Kryptolebias marmoratus XP_017265299.1, malate dehydrogenase, mitochondrial

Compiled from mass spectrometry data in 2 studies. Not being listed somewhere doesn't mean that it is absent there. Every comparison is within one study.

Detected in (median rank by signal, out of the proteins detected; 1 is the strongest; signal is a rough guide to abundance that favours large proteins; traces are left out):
* brain; rank 26 of 810 (1 study)
* forebrain; rank 36 of 1200 (1 study)
* liver; rank 71 of 800 (1 study)
* gonad; rank 92 of 370 (1 study)